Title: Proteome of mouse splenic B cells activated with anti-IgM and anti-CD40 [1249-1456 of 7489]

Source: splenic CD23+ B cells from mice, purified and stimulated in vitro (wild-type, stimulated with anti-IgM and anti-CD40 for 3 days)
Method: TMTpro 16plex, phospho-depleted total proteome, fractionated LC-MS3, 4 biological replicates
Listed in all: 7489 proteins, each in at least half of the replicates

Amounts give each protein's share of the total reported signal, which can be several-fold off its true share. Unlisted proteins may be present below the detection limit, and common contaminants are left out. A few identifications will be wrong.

Prpf4 (PRP4 pre-mRNA processing factor 4 homolog (Yeast)) [Q059T9]: 0.022%; Colgalt1 (Procollagen galactosyltransferase 1) [Q8K297]: 0.022%; Rasal1 (RasGAP-activating-like protein 1) [Q9Z268]: 0.022%; Add3 (Add3 protein) [Q05C56]: 0.022%; Arpc5l (Actin-related protein 2/3 complex subunit 5-like protein) [Q9D898]: 0.022%; Uba7 (Ubiquitin-like modifier-activating enzyme 7) [Q9DBK7]: 0.022%; Hpf1 (Histone PARylation factor 1) [Q8CFE2]: 0.022%; Polr3a (DNA-directed RNA polymerase subunit) [B2RXC6]: 0.022%; Cep170 (Centrosomal protein of 170 kDa) [Q6A065]: 0.022%; Cdc27 (Cell division cycle protein 27 homolog) [A2A6Q5]: 0.022%; Ikzf3 (Zinc finger protein Aiolos) [O08900]: 0.022%; Utp25 (UTP25 small subunit processome component) [A0A0R4J114]: 0.022%; Tmf1 (TATA element modulatory factor) [B9EKI3]: 0.022%; Cdk12 (Cyclin-dependent kinase 12) [Q14AX6]: 0.022%; Dennd4c (DENN domain-containing protein 4C) [A6H8H2]: 0.022%.
Glyr1 (Glyoxylate reductase 1 homolog) [D3YYT1]: 0.022%; Mideas (Mitotic deacetylase-associated SANT domain protein) [E9Q2I4]: 0.022%; Ints7 (Integrator complex subunit 7) [A0A0R4J0E4]: 0.022%; Wdr26 (WD repeat-containing protein 26) [A0A494BB75]: 0.022%; Pum3 (Pumilio homolog 3) [A0A0N4SUH4]: 0.022%; Znf622 (Cytoplasmic 60S subunit biogenesis factor ZNF622) [Q91VY9]: 0.022%; Bcas2 (Pre-mRNA-splicing factor SPF27) [Q9D287]: 0.022%; Ankrd13a (Ankyrin repeat domain-containing protein 13A) [Q80UP5]: 0.022%; Rbm17 (Splicing factor 45) [Q8JZX4]: 0.022%; H2-D1 (H-2 class I histocompatibility antigen, D-K alpha chain) [G3UZP7]: 0.022%; Nisch (Nischarin) [Q80TM9]: 0.022%; Eif4b (Eukaryotic translation initiation factor 4B) [Q8BGD9]: 0.022%; Pmpca (Alpha-MPP) [Q3TY06]: 0.022%; Bank1 (B-cell scaffold protein with ankyrin repeats) [Q80VH0]: 0.022%; Nelfb (Negative elongation factor B) [A0A5H1ZRL3]: 0.022%.
Ddx24 (RNA helicase) [F8WJA0]: 0.022%; Cdc23 (Cell division cycle protein 23 homolog) [Q8BGZ4]: 0.022%; Irf5 (Interferon regulatory factor 5) [P56477]: 0.022%; Akna (Microtubule organization protein AKNA) [Q80VW7]: 0.022%; Irf3 (IRF tryptophan pentad repeat domain-containing protein) [Q3UJM9]: 0.022%; Mbnl1 (Muscleblind-like protein 1) [A0A0A6YWB0]: 0.022%; Idi1 (Isopentenyl-diphosphate Delta-isomerase 1) [P58044]: 0.022%; Nfatc2ip (NFATC2-interacting protein) [O09130]: 0.022%; Prpf3 (U4/U6 small nuclear ribonucleoprotein Prp3) [Q922U1]: 0.022%; Tkfc (Triokinase/FMN cyclase) [Q8VC30]: 0.022%; Iars2 (Isoleucine--tRNA ligase, mitochondrial) [Q8BIJ6]: 0.022%; Srsf11 (Serine and arginine-rich-splicing factor 11) [Q3UIX4]: 0.022%; Wdr33 (pre-mRNA 3' end processing protein WDR33) [Q8K4P0]: 0.022%; Csrp1 (Cysteine and glycine-rich protein 1) [P97315]: 0.022%; Stk26 (Protein kinase domain-containing protein) [A2AD85]: 0.022%.
Memo1 (Protein MEMO1) [Q91VH6]: 0.022%; Ddx41 (RNA helicase) [Q3UAC4]: 0.022%; Capza2 (F-actin-capping protein subunit alpha) [Q5DQJ3]: 0.022%; Metap2 (Methionine aminopeptidase 2) [O08663]: 0.022%; Uchl5 (Ubiquitin carboxyl-terminal hydrolase isozyme L5) [Q9WUP7]: 0.022%; Park7 (Parkinson disease protein 7 homolog) [Q99LX0]: 0.022%; Dhx8 (RNA helicase) [Q5DTN5]: 0.022%; Tbc1d5 (TBC1 domain family member 5) [Q80XQ2]: 0.022%; Pafah1b1 (Platelet-activating factor acetylhydrolase IB subunit alpha) [Q5SW18]: 0.021%; Pik3r1 (Phosphatidylinositol 3-kinase regulatory subunit alpha) [P26450]: 0.021%; Sars (Seryl-tRNA synthetase) [Q8C483]: 0.021%; Rpl17 (60S ribosomal protein L17) [Q80V08]: 0.021%; Naca (Nascent polypeptide-associated complex subunit alpha, muscle-specific form) [P70670]: 0.021%; Tent4b (Terminal nucleotidyltransferase 4B) [E9QJT6]: 0.021%; Nsfl1c (NSFL1 cofactor p47) [Q3UVN5]: 0.021%.
Gga2 (ADP-ribosylation factor-binding protein GGA2) [Q6P5E6]: 0.021%; Synrg (Synergin gamma) [Q5SV85]: 0.021%; Ugp2 (UTP--glucose-1-phosphate uridylyltransferase) [Q91ZJ5]: 0.021%; Thumpd3 (tRNA (guanine(6)-N(2))-methyltransferase THUMP3) [P97770]: 0.021%; Nub1 (Uncharacterized protein) [Q3UYM1]: 0.021%; Mars1 (Methionine--tRNA ligase, cytoplasmic) [Q68FL6]: 0.021%; Prkar1a (cAMP-dependent protein kinase type I-alpha regulatory subunit) [Q9DBC7]: 0.021%; Exoc2 (Exocyst complex component 2) [Q9D4H1]: 0.021%; Ppil2 (RING-type E3 ubiquitin-protein ligase PPIL2) [Q9D787]: 0.021%; Smarcd2 (SWI/SNF-related matrix-associated actin-dependent regulator of chromatin subfamily D member 2) [Q99JR8]: 0.021%; Polr3b (DNA-directed RNA polymerase III subunit RPC2) [P59470]: 0.021%; Cog1 (Conserved oligomeric Golgi complex subunit 1) [Q9Z160]: 0.021%; Rcc1 (Regulator of chromosome condensation) [Q8VE37]: 0.021%; Txnrd1 (Thioredoxin reductase 1, cytoplasmic) [Q9JMH6]: 0.021%; Parp4 (Protein mono-ADP-ribosyltransferase PARP4) [E9PYK3]: 0.021%.
Rfx5 (DNA-binding protein Rfx5) [Q9JL61]: 0.021%; Apaf1 (Apoptotic protease-activating factor 1) [Q5DU30]: 0.021%; Nol11 (Nucleolar protein 11) [Q8BJW5]: 0.021%; Cnn3 (Calponin-3) [Q9DAW9]: 0.021%; Kdm3a (Lysine-specific demethylase 3A) [Q6PCM1]: 0.021%; Nup50 (Nuclear pore complex protein Nup50) [Q9JIH2]: 0.021%; Arid1b (AT-rich interactive domain-containing protein 1B) [A0A338P6U8]: 0.021%; Mepce (7SK snRNA methylphosphate capping enzyme) [Q8K3A9]: 0.021%; Arid2 (AT-rich interactive domain-containing protein 2) [E9Q7E2]: 0.021%; Gnpda1 (Glucosamine-6-phosphate deaminase 1) [O88958]: 0.021%; Pcbp2 (Poly(rC)-binding protein 2) [Q61990]: 0.021%; Naa35 (N-alpha-acetyltransferase 35, NatC auxiliary subunit) [Q6PHQ8]: 0.021%; Washc4 (WASH complex subunit 4) [Q3UMB9]: 0.021%; Ddx6 (Probable ATP-dependent RNA helicase DDX6) [P54823]: 0.021%; Kat7 (Histone acetyltransferase) [Q1AJD0]: 0.021%.
Trim34a (E3 ubiquitin-protein ligase TRIM34A) [Q99PP6]: 0.021%; Srm (Spermidine synthase) [Q64674]: 0.021%; Csk (Tyrosine-protein kinase CSK) [P41241]: 0.021%; Ttll12 (Tubulin--tyrosine ligase-like protein 12) [Q3UDE2]: 0.021%; Rab8b (Ras-related protein Rab-8B) [P61028]: 0.021%; Nt5c3a (Cytosolic 5'-nucleotidase 3A) [Q9D020]: 0.021%; Arpc5 (Actin-related protein 2/3 complex subunit 5) [Q9CPW4]: 0.021%; Ranbp3 (Ran-binding protein 3) [A0A3B2WCL5]: 0.021%; Dnajb11 (DnaJ homolog subfamily B member 11) [Q99KV1]: 0.021%; Far1 (Fatty acyl-CoA reductase 1) [Q922J9]: 0.021%; Etfdh (Electron transfer flavoprotein-ubiquinone oxidoreductase, mitochondrial) [Q921G7]: 0.021%; Bms1 (BMS1 homolog, ribosome assembly protein (Yeast)) [Q6PGF5]: 0.021%; Asap1 (Arf-GAP with SH3 domain, ANK repeat and PH domain-containing protein 1) [E9QMJ1]: 0.021%; Abce1 (Uncharacterized protein) [Q3UHY8]: 0.021%; Lypla2 (Acyl-protein thioesterase 2) [Q9WTL7]: 0.021%.
Papss1 (Bifunctional 3'-phosphoadenosine 5'-phosphosulfate synthase 1) [Q60967]: 0.021%; Tex10 (Testis-expressed protein 10) [Q3URQ0]: 0.021%; Vwa5a (von Willebrand factor A domain-containing protein 5A) [Q99KC8]: 0.021%; Chd2 (Chromodomain-helicase-DNA-binding protein 2) [E9PZM4]: 0.021%; Eif2d (Eukaryotic translation initiation factor 2D) [Q61211]: 0.021%; Ints8 (Integrator complex subunit 8) [Q80V86]: 0.021%; Mtif2 (Translation initiation factor IF-2, mitochondrial) [Q91YJ5]: 0.021%; Esyt2 (Extended synaptotagmin-2) [Q3TZZ7]: 0.021%; Man1a1 (Mannosyl-oligosaccharide 1,2-alpha-mannosidase IA) [P45700]: 0.021%; Blnk (B-cell linker protein) [Q9QUN3]: 0.021%; St14 (Suppressor of tumorigenicity 14 protein homolog) [P56677]: 0.021%; Sltm (SAFB-like transcription modulator) [Q8CH25]: 0.021%; Prpsap2 (Prpsap2 protein) [Q5SWZ0]: 0.021%; Luc7l2 (Uncharacterized protein) [Q3UZ17]: 0.021%; Actr1a (Alpha-centractin) [P61164]: 0.021%.
Tacc1 (Transforming acidic coiled-coil-containing protein 1) [Q6Y685]: 0.021%; Ndufa10 (NADH dehydrogenase [ubiquinone] 1 alpha subcomplex subunit 10, mitochondrial) [Q99LC3]: 0.021%; Dhx36 (ATP-dependent DNA/RNA helicase DHX36) [Q8VHK9]: 0.021%; Mlec (Malectin) [Q6ZQI3]: 0.021%; Arhgap24 (Rho GTPase-activating protein 24) [G3X9N1]: 0.021%; Bcap31 (B-cell receptor-associated protein 31) [Q61335]: 0.021%; Ccdc50 (Coiled-coil domain-containing protein 50) [A0A668KL36]: 0.021%; Rtraf (RNA transcription, translation and transport factor protein) [Q4VA29]: 0.021%; Cops2 (COP9 signalosome complex subunit 2) [P61202]: 0.021%; Ipo11 (Importin-11) [Q8K2V6]: 0.021%; Cdk1 (Cyclin-dependent kinase 1) [P11440]: 0.021%; Eed (Polycomb protein EED) [A0A5F8MPX8]: 0.021%; Klhdc4 (Kelch domain-containing protein 4) [G3X961]: 0.021%; Cdc37 (Hsp90 co-chaperone Cdc37) [Q61081]: 0.021%; Rbl1 (Retinoblastoma-like 1 (P107)) [Q6PAR4]: 0.021%.
Syk (Tyrosine-protein kinase) [Q3UPF7]: 0.021%; Lap3 (Cytosol aminopeptidase) [Q9CPY7]: 0.021%; Cstf2 (BetaCstF-64 variant 3) [B3V097]: 0.021%; Gnpat (Dihydroxyacetone phosphate acyltransferase) [Q3UBU1]: 0.021%; Ppie (Peptidyl-prolyl cis-trans isomerase E) [Q9QZH3]: 0.021%; Raly (RNA-binding protein Raly) [Q64012]: 0.021%; Lars2 (Leucyl-tRNA synthetase) [Q14DS6]: 0.021%; Ddx52 (Probable ATP-dependent RNA helicase DDX52) [Q8K301]: 0.02%; Nedd9 (Enhancer of filamentation 1) [A0A0R4J212]: 0.02%; Eif2s1 (Eukaryotic translation initiation factor 2 subunit 1) [Q6ZWX6]: 0.02%; Otub1 (Ubiquitin thioesterase OTUB1) [Q7TQI3]: 0.02%; Mpp1 (55 kDa erythrocyte membrane protein) [Q542P4]: 0.02%; Ilf2 (DZF domain-containing protein) [Q3UXI9]: 0.02%; Scyl2 (SCY1-like protein 2) [G5E8J9]: 0.02%; Prkca (Protein kinase C) [Q4VA93]: 0.02%.
Med12 (Mediator of RNA polymerase II transcription subunit 12) [A2AGH8]: 0.02%; Ccdc22 (Coiled-coil domain-containing protein 22) [Q9JIG7]: 0.02%; Thumpd1 (THUMP domain-containing protein 1) [Q99J36]: 0.02%; Add1 (Adducin 1 (Alpha)) [Q8K232]: 0.02%; Fen1 (Flap endonuclease 1) [Q91Z50]: 0.02%; Ccdc47 (Coiled-coil domain-containing protein 47) [Q0VBU4]: 0.02%; Ddx20 (Probable ATP-dependent RNA helicase DDX20) [Q9JJY4]: 0.02%; Rpl32 (Large ribosomal subunit protein eL32) [P62911]: 0.02%; Ercc6l (DNA excision repair protein ERCC-6-like) [Q8BHK9]: 0.02%; Ywhah (14-3-3 protein eta) [P68510]: 0.02%; Ctnnbl1 (Beta-catenin-like protein 1) [Q9CWL8]: 0.02%; Tap1 (Antigen peptide transporter 1) [Q3TBA3]: 0.02%; Nudcd1 (NudC domain-containing protein 1) [Q6PIP5]: 0.02%; Noa1 (Nitric oxide-associated protein 1) [Q9JJG9]: 0.02%; Atp13a1 (Endoplasmic reticulum transmembrane helix translocase) [Q9EPE9]: 0.02%.
Tfip11 (Tuftelin-interacting protein 11) [Q3TTV6]: 0.02%; Trappc11 (Trafficking protein particle complex subunit 11) [B2RXC1]: 0.02%; Trim24 (Transcription intermediary factor 1-alpha) [Q64127]: 0.02%; PSME2b (PA28 beta subunit) [Q5SVP3]: 0.02%; Ppp2r1b (Serine/threonine-protein phosphatase 2A 65 kDa regulatory subunit A beta isoform) [H3BKU1]: 0.02%; Mapre1 (APC-binding protein EB1) [Q3U4H0]: 0.02%; Rptor (4932417H02Rik protein) [A4FUW1]: 0.02%; Zcchc8 (Zinc finger CCHC domain-containing protein 8) [Q9CYA6]: 0.02%; Sec24b (Sec24-related gene family, member B (S. cerevisiae)) [Q80ZX0]: 0.02%; Camk2d (Calcium/calmodulin-dependent protein kinase) [A0A0G2JGS4]: 0.02%; Dnajc2 (DnaJ homolog subfamily C member 2) [P54103]: 0.02%; Cdc42 (Cell division control protein 42 homolog) [P60766]: 0.02%; Nap1l4 (Nap1l4 protein) [B7ZNL2]: 0.02%; Ccdc88c (Protein Daple) [Q6VGS5]: 0.02%; Clpx (ATP-dependent Clp protease ATP-binding subunit clpX-like, mitochondrial) [Q6P8N8]: 0.02%.
Actr8 (Actin-related protein 8) [Q8R2S9]: 0.02%; Cs (Citrate synthase, mitochondrial) [Q9CZU6]: 0.02%; Ttc27 (Tetratricopeptide repeat protein 27) [Q8CD92]: 0.02%; rps14 (Ribosomal protein S14) [O70569]: 0.02%; Fam111a (Serine protease FAM111A) [Q9D2L9]: 0.02%; Ercc3 (General transcription and DNA repair factor IIH helicase/translocase subunit XPB) [P49135]: 0.02%; Rps19 (Small ribosomal subunit protein eS19) [Q9CZX8]: 0.02%; Ivd (Isovaleryl-CoA dehydrogenase, mitochondrial) [Q9JHI5]: 0.02%; Cux1 (Protein CASP) [H3BKT0]: 0.02%; Gga1 (ADP-ribosylation factor-binding protein GGA1) [Q8R0H9]: 0.02%; Gcfc2 (Intron Large complex component GCFC2) [Q8BKT3]: 0.02%; Fam3c (Protein FAM3C) [G5E911]: 0.02%; Dhx34 (DEAH (Asp-Glu-Ala-His) box polypeptide 34) [Q66JM5]: 0.02%; Vps36 (Vacuolar protein-sorting-associated protein 36) [Q91XD6]: 0.02%; Rbm12 (RNA-binding protein 12) [Q8R4X3]: 0.02%.
Paxip1 (PAX-interacting protein 1) [Q6NZQ4]: 0.02%; Ddx31 (ATP-dependent DNA helicase DDX31) [Q6NZQ2]: 0.02%; Gusb (Beta-glucuronidase) [P12265]: 0.02%; Rad23b (UV excision repair protein RAD23 homolog B) [P54728]: 0.02%; Casp3 (Caspase-3) [P70677]: 0.02%; Uqcrc2 (Cytochrome b-c1 complex subunit 2, mitochondrial) [Q9DB77]: 0.02%; Ctps2 (CTP synthase 2) [P70303]: 0.02%; Fchsd2 (F-BAR and double SH3 domains protein 2) [Q3USJ8]: 0.02%; Cdkn2aip (CDKN2A-interacting protein) [Q8BI72]: 0.02%; Apobec3 (DNA dC->dU-editing enzyme APOBEC-3) [Q99J72]: 0.02%; Psmb2 (Proteasome subunit beta type-2) [Q9R1P3]: 0.02%; As3mt (Arsenite methyltransferase) [Q91WU5]: 0.02%; Mapkapk2 (Non-specific serine/threonine protein kinase) [A0A4P3APB9]: 0.02%.